Sus scrofa A0A5G2RBF9 (Glutathione S-transferase)

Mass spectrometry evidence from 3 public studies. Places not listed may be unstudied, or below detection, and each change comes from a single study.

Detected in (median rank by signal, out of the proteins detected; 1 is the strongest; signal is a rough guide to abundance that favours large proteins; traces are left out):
• liver	rank 410 of 1900 (1 study)
• pancreas	rank 1800 of 6000 (1 study)
• skeletal muscle	rank 1400 of 3000 (1 study)

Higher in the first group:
• Duchenne muscular dystrophy model (DMD exon 52 deletion) vs wild type [skeletal muscle (tibialis cranialis) of 3.5-month-old pigs]: 1.7× (n=3)